== Hexanoyl-CoA ==

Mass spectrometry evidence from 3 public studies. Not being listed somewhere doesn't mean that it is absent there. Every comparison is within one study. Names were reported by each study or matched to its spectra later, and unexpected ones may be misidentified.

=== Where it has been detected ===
cultured cells (Escherichia coli)	1 study
liver (Mus musculus)	1 study
heart (Rattus norvegicus)	1 study
liver (Rattus norvegicus)	1 study

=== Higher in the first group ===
Sirt5 knockout vs wild type — liver of adult 129 background mice on standard chow — 2x (n=8)